# GOLD domain-containing protein (VIT_19s0015g00700) in Vitis vinifera

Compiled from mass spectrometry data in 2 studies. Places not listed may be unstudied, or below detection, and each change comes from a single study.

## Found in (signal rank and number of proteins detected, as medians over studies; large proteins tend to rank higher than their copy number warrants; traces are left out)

berry skin (Vitis vinifera with Vitis labrusca); #460 of 820 (1 study)
berry skin; #580 of 1000 (1 study)
berry skin (Vitis vinifera with Vitis berlandieri with Vitis riparia); #620 of 1000 (1 study)
leaf petiole; #1200 of 3900 (1 study)
leaf petiole (Vitis vinifera with Grapevine red blotch virus); #1400 of 4000 (1 study)